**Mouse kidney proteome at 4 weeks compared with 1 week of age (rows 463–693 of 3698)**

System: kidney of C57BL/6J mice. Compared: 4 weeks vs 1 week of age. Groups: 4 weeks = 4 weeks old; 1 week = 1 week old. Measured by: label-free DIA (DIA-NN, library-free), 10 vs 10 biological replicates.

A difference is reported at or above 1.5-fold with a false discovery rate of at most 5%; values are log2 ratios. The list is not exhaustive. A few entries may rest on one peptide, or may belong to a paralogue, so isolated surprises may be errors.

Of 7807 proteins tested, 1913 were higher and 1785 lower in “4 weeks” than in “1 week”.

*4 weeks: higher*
Akr1a1 (Aldo-keto reductase family 1 member A1): +2.1, 10/10 agree; Prdx5 (Peroxiredoxin-5, mitochondrial): +2.1, 10/10 agree; Ly6c1 (Lymphocyte antigen 6C1): +2.1, 10/10 agree; Pccb (Propionyl-CoA carboxylase beta chain, mitochondrial): +2.1, 10/10 agree; Vmn2r86 (Vomeronasal 2, receptor 86): +2.1, 10/10 agree; Mtfp1 (Mitochondrial fission process protein 1): +2.1, 10/10 agree; Suox (Sulfite oxidase, mitochondrial): +2.1, 10/10 agree; Sardh (Sarcosine dehydrogenase, mitochondrial): +2.1, 10/10 agree; Cyp2j11 (Cytochrome P450, family 2, subfamily j, polypeptide 11): +2.1, 10/10 agree; Slc19a3 (Thiamine transporter 2): +2.1, 10/10 agree; Parp8 (Protein mono-ADP-ribosyltransferase PARP8): +2.1, 10/10 agree; Ube2c (Ubiquitin-conjugating enzyme E2 C): +2.1, 2/2 agree; Cisd3 (CDGSH iron-sulfur domain-containing protein 3, mitochondrial): +2.1, 10/10 agree; Pcca (Propionyl-CoA carboxylase alpha chain, mitochondrial): +2.1, 10/10 agree; Sult1c2 (Sulfotransferase 1C2): +2.1, 10/10 agree; Cit (Citron Rho-interacting kinase): +2.1, 2/2 agree; Mpc2 (Mitochondrial pyruvate carrier 2): +2.1, 10/10 agree; Lactb2 (Endoribonuclease LACTB2): +2.1, 10/10 agree; Cycs (Cytochrome c, somatic): +2.1, 10/10 agree; Atp1a1 (Sodium/potassium-transporting ATPase subunit alpha-1): +2.1, 10/10 agree; Ceacam1 (Cell adhesion molecule CEACAM1): +2.1, 10/10 agree; Retsat (All-trans-retinol 13,14-reductase): +2.1, 10/10 agree; Hao1 (2-Hydroxyacid oxidase 1): +2.1, 4/4 agree.
Bdh2 (Dehydrogenase/reductase SDR family member 6): +2.1, 10/10 agree; Oxct1 (Succinyl-CoA:3-ketoacid coenzyme A transferase 1, mitochondrial): +2.0, 10/10 agree; Dbt (Lipoamide acyltransferase component of branched-chain alpha-keto acid dehydrogenase complex, mitochondrial): +2.0, 10/10 agree; Dmwd (Dystrophia myotonica WD repeat-containing protein): +2.0, 2/2 agree; Zfy2 (Zinc finger Y-chromosomal protein 2): +2.0, 10/10 agree; Serpinb8 (Serpin B8): +2.0, 10/10 agree; Aldh6a1 (Methylmalonate-semialdehyde/malonate-semialdehyde dehydrogenase [acylating], mitochondrial): +2.0, 10/10 agree; Them6 (Protein THEM6): +2.0, 10/10 agree; Slco3a1 (Solute carrier organic anion transporter family member 3A1): +2.0, 10/10 agree; Enpp3 (Ectonucleotide pyrophosphatase/phosphodiesterase family member 3): +2.0, 10/10 agree; Acad12 (Acyl-Coenzyme A dehydrogenase family, member 12): +2.0, 10/10 agree; Bcat2 (Branched-chain-amino-acid aminotransferase, mitochondrial): +2.0, 10/10 agree; Atp1a3 (Sodium/potassium-transporting ATPase subunit alpha-3): +2.0, 9/9 agree; Slc12a3 (Solute carrier family 12 member 3): +2.0, 10/10 agree; Slc22a13 (Solute carrier family 22 member 13): +2.0, 10/10 agree; Tyk2 (Non-receptor tyrosine-protein kinase TYK2): +2.0, 10/10 agree; Abcc2 (ATP-binding cassette sub-family C member 2): +2.0, 10/10 agree; Pecr (Peroxisomal trans-2-enoyl-CoA reductase): +2.0, 10/10 agree; Slc17a6 (Vesicular glutamate transporter 2): +2.0, 10/10 agree; Pipox (Peroxisomal sarcosine oxidase): +2.0, 10/10 agree; Slc22a28 (Predicted gene, EG434674): +2.0, 10/10 agree; Sgk2 (Serine/threonine-protein kinase Sgk2): +2.0, 10/10 agree; Cd36 (Platelet glycoprotein 4): +2.0, 10/10 agree.
Ttc36 (Tetratricopeptide repeat protein 36): +2.0, 10/10 agree; Ddt (D-dopachrome decarboxylase): +2.0, 10/10 agree; Ndrg1 (Protein NDRG1): +2.0, 10/10 agree; Mtfmt (Methionyl-tRNA formyltransferase, mitochondrial): +2.0, 9/9 agree; Msra (Mitochondrial peptide methionine sulfoxide reductase): +2.0, 10/10 agree; Ggct (Gamma-glutamylcyclotransferase): +2.0, 10/10 agree; Rdh16f2 (Cis-retinol/3alpha hydroxysterol short-chain dehydrogenase-like protein): +2.0, 10/10 agree; St6galnac2 (Alpha-N-acetylgalactosaminide alpha-2,6-sialyltransferase 2): +2.0, 10/10 agree; Acy1 (Aminoacylase-1): +2.0, 10/10 agree; Rtn4ip1 (NAD(P)H oxidoreductase RTN4IP1, mitochondrial): +2.0, 10/10 agree; Atrip (ATR-interacting protein): +2.0, 10/10 agree; Clybl (Citramalyl-CoA lyase, mitochondrial): +2.0, 10/10 agree; Cic (Protein capicua homolog): +2.0, 5/5 agree; Umod (Uromodulin): +2.0, 10/10 agree; Nudt12 (NAD-capped RNA hydrolase NUDT12): +2.0, 10/10 agree; Paqr9 (Membrane progesterone receptor epsilon): +1.9, 10/10 agree; Slc2a4 (Solute carrier family 2, facilitated glucose transporter member 4): +1.9, 10/10 agree; Egf (Pro-epidermal growth factor): +1.9, 10/10 agree; Gbp2 (Guanylate-binding protein 2): +1.9, 10/10 agree; Abhd3 (Phospholipase ABHD3): +1.9, 10/10 agree; Slc22a8 (Organic anion transporter 3): +1.9, 10/10 agree; Cpt1b (Carnitine O-palmitoyltransferase 1, muscle isoform): +1.9, 10/10 agree; Auh (Methylglutaconyl-CoA hydratase, mitochondrial): +1.9, 10/10 agree.
Nudt8 (Mitochondrial coenzyme A diphosphatase NUDT8): +1.9, 10/10 agree; Hint2 (Adenosine 5'-monophosphoramidase HINT2): +1.9, 10/10 agree; Cryzl2 (Quinone oxidoreductase-like protein 2): +1.9, 10/10 agree; Gcdh (Glutaryl-CoA dehydrogenase, mitochondrial): +1.9, 10/10 agree; Cda (Cytidine deaminase): +1.9, 10/10 agree; Acacb (Acetyl-CoA carboxylase 2): +1.9, 10/10 agree; Lims2 (LIM and senescent cell antigen-like-containing domain protein 2): +1.9, 10/10 agree; Slc6a20b (Sodium- and chloride-dependent transporter XTRP3B): +1.9, 10/10 agree; Pxmp2 (Peroxisomal membrane protein 2): +1.9, 10/10 agree; Uqcrh (Cytochrome b-c1 complex subunit 6, mitochondrial): +1.9, 10/10 agree; Bckdhb (2-oxoisovalerate dehydrogenase subunit beta, mitochondrial): +1.9, 10/10 agree; Spta1 (Spectrin alpha chain, erythrocytic 1): +1.9, 9/10 agree; Slc25a42 (Mitochondrial coenzyme A transporter SLC25A42): +1.9, 10/10 agree; Ephx1 (Epoxide hydrolase 1): +1.9, 10/10 agree; Zwint (Outer kinetochore KNL1 complex subunit ZWINT): +1.9, 10/10 agree; Afg1l (AFG1-like ATPase): +1.9, 10/10 agree; Adck5 (Uncharacterized aarF domain-containing protein kinase 5): +1.9, 10/10 agree; Cdh16 (Cadherin-16): +1.9, 10/10 agree; Abcd3 (ATP-binding cassette sub-family D member 3): +1.9, 10/10 agree; Cadm4 (Cell adhesion molecule 4): +1.9, 10/10 agree; Dpep1 (Dipeptidase 1): +1.9, 10/10 agree; Lad1 (Ladinin-1): +1.9, 10/10 agree; Srp54c (Signal recognition particle 54 kDa protein): +1.9, 10/10 agree.
Selenbp1 (Methanethiol oxidase): +1.9, 10/10 agree; L2hgdh (L-2-hydroxyglutarate dehydrogenase, mitochondrial): +1.9, 10/10 agree; Slc12a5 (Solute carrier family 12 member 5): +1.9, 10/10 agree; Etfb (Electron transfer flavoprotein subunit beta): +1.9, 10/10 agree; Dnaja4 (DnaJ homolog subfamily A member 4): +1.9, 10/10 agree; Slc34a2 (Sodium-dependent phosphate transport protein 2B): +1.9, 10/10 agree; Aldoc (Fructose-bisphosphate aldolase C): +1.9, 10/10 agree; Acss1 (Acetyl-coenzyme A synthetase 2-like, mitochondrial): +1.9, 10/10 agree; Thap4 (Peroxynitrite isomerase THAP4): +1.9, 10/10 agree; Slc25a15 (Mitochondrial ornithine transporter 1): +1.9, 10/10 agree; Pxmp4 (Peroxisomal membrane protein 4): +1.9, 10/10 agree; Tspo (Translocator protein): +1.9, 10/10 agree; Ppargc1a (Peroxisome proliferator-activated receptor gamma coactivator 1-alpha): +1.9, 10/10 agree; Sqor (Sulfide:quinone oxidoreductase, mitochondrial): +1.9, 10/10 agree; Hibadh (3-hydroxyisobutyrate dehydrogenase, mitochondrial): +1.9, 10/10 agree; Crot (Peroxisomal carnitine O-octanoyltransferase): +1.9, 10/10 agree; Cyp2j5 (Cytochrome P450 2J5): +1.9, 10/10 agree; Isoc2b (Isochorismatase domain-containing protein 2B): +1.9, 10/10 agree; Pex11a (Peroxisomal membrane protein 11A): +1.9, 10/10 agree; Snrk (SNF-related serine/threonine-protein kinase): +1.8, 5/5 agree; Pdp2 ([Pyruvate dehydrogenase [acetyl-transferring]]-phosphatase 2, mitochondrial): +1.8, 10/10 agree; Kcnh4 (potassium Voltage-gated channel, subfamily H (Eag-related), member 4): +1.8, 8/8 agree; Cyp2d26 (Cytochrome P450 2D26): +1.8, 10/10 agree.

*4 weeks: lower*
Mphosph10 (U3 small nucleolar ribonucleoprotein protein MPP10): -1.7, 2/2 agree; Mad2l1 (Mitotic spindle assembly checkpoint protein MAD2A): -1.7, 10/10 agree; Ttr (Transthyretin): -1.6, 10/10 agree; Rbmx (RNA-binding motif protein, X chromosome): -1.6, 10/10 agree; Pxdn (Peroxidasin homolog): -1.6, 10/10 agree; Tp53bp1 (TP53-binding protein 1): -1.6, 10/10 agree; Ncor2 (Nuclear receptor corepressor 2): -1.6, 3/3 agree; Brd3 (Bromodomain-containing protein 3): -1.6, 10/10 agree; Heph (Hephaestin): -1.6, 10/10 agree; Poglut2 (Protein O-glucosyltransferase 2): -1.6, 10/10 agree; Crtap (Cartilage-associated protein): -1.6, 10/10 agree; Ltbp4 (Latent-transforming growth factor beta-binding protein 4): -1.6, 10/10 agree; Cnn2 (Calponin-2): -1.6, 10/10 agree; Mcam (Cell surface glycoprotein MUC18): -1.6, 10/10 agree; Npm3 (Nucleoplasmin-3): -1.6, 10/10 agree; Nid1 (Nidogen-1): -1.6, 10/10 agree; Gab2 (GRB2-associated-binding protein 2): -1.6, 2/2 agree; Mthfd1l (Monofunctional C1-tetrahydrofolate synthase, mitochondrial): -1.6, 10/10 agree; Pofut2 (GDP-fucose protein O-fucosyltransferase 2): -1.6, 10/10 agree; Ctsk (Cathepsin K): -1.6, 2/2 agree; Smarcad1 (SWI/SNF-related matrix-associated actin-dependent regulator of chromatin subfamily A containing DEAD/H box 1): -1.6, 10/10 agree; Pnisr (Arginine/serine-rich protein PNISR): -1.6, 5/5 agree.
Erg (Transcriptional regulator ERG): -1.6, 4/4 agree; Adat1 (tRNA-specific adenosine deaminase 1): -1.6, 5/5 agree; Pola2 (DNA polymerase alpha subunit B): -1.6, 2/2 agree; Tnc (Tenascin): -1.6, 10/10 agree; Champ1 (Chromosome alignment-maintaining phosphoprotein 1): -1.6, 10/10 agree; Arsk (Arylsulfatase K): -1.6, 8/8 agree; Uhrf1 (E3 ubiquitin-protein ligase UHRF1): -1.6, 6/6 agree; Nasp (Nuclear autoantigenic sperm protein): -1.6, 10/10 agree; Snip1 (Smad nuclear-interacting protein 1): -1.6, 8/8 agree; Lsp1 (Lymphocyte-specific protein 1): -1.6, 10/10 agree; Fkbp9 (Peptidyl-prolyl cis-trans isomerase FKBP9): -1.6, 10/10 agree; Trip13 (Pachytene checkpoint protein 2 homolog): -1.6, 2/2 agree; Cbx3 (Chromobox protein homolog 3): -1.6, 10/10 agree; Gtf2e1 (General transcription factor IIE subunit 1): -1.6, 9/9 agree; Adgre1 (Adhesion G protein-coupled receptor E1): -1.6, 2/2 agree; Spin1 (Spindlin-1): -1.6, 8/8 agree; Smarcc1 (SWI/SNF complex subunit SMARCC1): -1.6, 10/10 agree; Nxn (Nucleoredoxin): -1.5, 10/10 agree; Hmgcs2 (Hydroxymethylglutaryl-CoA synthase, mitochondrial): -1.5, 10/10 agree; Serpina3m (Serine protease inhibitor A3M): -1.5, 2/2 agree; Fkbp7 (Peptidyl-prolyl cis-trans isomerase FKBP7): -1.5, 5/5 agree; P3h1 (Prolyl 3-hydroxylase 1): -1.5, 10/10 agree.
Krtap13-1 (Keratin-associated protein 13-1): -1.5, 9/9 agree; Pbk (Lymphokine-activated killer T-cell-originated protein kinase): -1.5, 3/3 agree; Phip (PH-interacting protein): -1.5, 10/10 agree; Efemp2 (EGF-containing fibulin-like extracellular matrix protein 2): -1.5, 10/10 agree; Emilin1 (EMILIN-1): -1.5, 10/10 agree; Ccnd1 (G1/S-specific cyclin-D1): -1.5, 7/7 agree; Dbn1 (Drebrin): -1.5, 10/10 agree; Rfx1 (MHC class II regulatory factor RFX1): -1.5, 4/4 agree; Znf280d (Zinc finger protein 280D): -1.5, 6/6 agree; Myh10 (Myosin-10): -1.5, 10/10 agree; Cad (Multifunctional protein CAD): -1.5, 10/10 agree; Sfrp1 (Secreted frizzled-related protein 1): -1.5, 10/10 agree; Cd40 (Tumor necrosis factor receptor superfamily member 5): -1.5, 4/4 agree; Zfp120 (Zinc finger protein 120): -1.5, 5/5 agree; Pold2 (DNA polymerase delta subunit 2): -1.5, 10/10 agree; Tcof1 (Treacle protein): -1.5, 10/10 agree; Apoa1 (Apolipoprotein A-I): -1.5, 10/10 agree; Map7d1 (MAP7 domain-containing protein 1): -1.5, 8/8 agree; Mbd3 (Methyl-CpG-binding domain protein 3): -1.5, 10/10 agree; Gng2 (Guanine nucleotide-binding protein G(I)/G(S)/G(O) subunit gamma-2): -1.5, 10/10 agree; Rhbdd2 (Rhomboid domain-containing protein 2): -1.5, 5/5 agree; Tgfbi (Transforming growth factor-beta-induced protein ig-h3): -1.5, 10/10 agree.
Lhfpl6 (LHFPL tetraspan subfamily member 6 protein): -1.5, 3/3 agree; Stn1 (CST complex subunit STN1): -1.5, 3/3 agree; Gemin6 (Gem-associated protein 6): -1.5, 6/6 agree; Proser1 (Proline and serine-rich protein 1): -1.5, 2/2 agree; Ppp1r14b (Protein phosphatase 1 regulatory subunit 14B): -1.5, 6/6 agree; 5430403G16Rik (Predicted gene, 35315): -1.5, 4/4 agree; Agt (Angiotensinogen): -1.5, 10/10 agree; Adnp (Activity-dependent neuroprotector homeobox protein): -1.5, 10/10 agree; Hnrnpa0 (Heterogeneous nuclear ribonucleoprotein A0): -1.5, 10/10 agree; Pcyox1l (Prenylcysteine oxidase 1-like): -1.5, 10/10 agree; Caap1 (Caspase activity and apoptosis inhibitor 1): -1.5, 3/3 agree; Poglut3 (Protein O-glucosyltransferase 3): -1.5, 10/10 agree; Pdlim3 (PDZ and LIM domain protein 3): -1.5, 10/10 agree; Rrp1b (Ribosomal RNA processing protein 1 homolog B): -1.5, 4/4 agree; Aldh1a3 (Retinaldehyde dehydrogenase 3): -1.4, 10/10 agree; Uhrf2 (E3 ubiquitin-protein ligase UHRF2): -1.4, 10/10 agree; Cbx5 (Chromobox protein homolog 5): -1.4, 10/10 agree; Chlsn (Cholesin): -1.4, 3/3 agree; Tmem165 (Putative divalent cation/proton antiporter TMEM165): -1.4, 8/8 agree; Phf14 (PHD finger protein 14): -1.4, 10/10 agree; Ctdspl2 (CTD small phosphatase-like protein 2): -1.4, 5/5 agree; Ccnd3 (G1/S-specific cyclin-D3): -1.4, 4/4 agree.
Riok1 (Serine/threonine-protein kinase RIO1): -1.4, 5/6 agree; Twsg1 (Twisted gastrulation protein homolog 1): -1.4, 3/3 agree; Cetn1 (Centrin-1): -1.4, 9/9 agree; Xxylt1 (Xyloside xylosyltransferase 1): -1.4, 5/5 agree; Loxl1 (Lysyl oxidase homolog 1): -1.4, 4/4 agree; Sdcbp (Syntenin-1): -1.4, 7/7 agree; Cyth3 (Cytohesin-3): -1.4, 6/6 agree; Col3a1 (Collagen alpha-1(III) chain): -1.4, 10/10 agree; Msh6 (DNA mismatch repair protein Msh6): -1.4, 10/10 agree; Sap30 (Histone deacetylase complex subunit SAP30): -1.4, 2/2 agree; Plod1 (Procollagen-lysine,2-oxoglutarate 5-dioxygenase 1): -1.4, 10/10 agree; Chd6 (Chromodomain-helicase-DNA-binding protein 6): -1.4, 5/5 agree; Nr2f2 (COUP transcription factor 2): -1.4, 10/10 agree; Plod3 (Multifunctional procollagen lysine hydroxylase and glycosyltransferase LH3): -1.4, 10/10 agree; Cfap20 (Cilia- and flagella-associated protein 20): -1.4, 10/10 agree; Cygb (Cytoglobin): -1.4, 10/10 agree; Selenoh (Selenoprotein H): -1.4, 10/10 agree; Gatad2b (Transcriptional repressor p66-beta): -1.4, 10/10 agree; Tf (Serotransferrin): -1.4, 10/10 agree; Itga9 (Integrin alpha-9): -1.4, 10/10 agree; Nsrp1 (Nuclear speckle splicing regulatory protein 1): -1.4, 2/2 agree; Dicer1 (Endoribonuclease Dicer): -1.4, 6/6 agree.
Trpc4 (Short transient receptor potential channel 4): -1.4, 10/10 agree; Pold1 (DNA polymerase delta catalytic subunit): -1.4, 10/10 agree; Ifitm2 (Interferon-induced transmembrane protein 2): -1.4, 10/10 agree; Znf830 (Zinc finger protein 830): -1.4, 8/8 agree; Plod2 (Procollagen-lysine,2-oxoglutarate 5-dioxygenase 2): -1.4, 10/10 agree; Scarf2 (Scavenger receptor class F member 2): -1.4, 6/7 agree.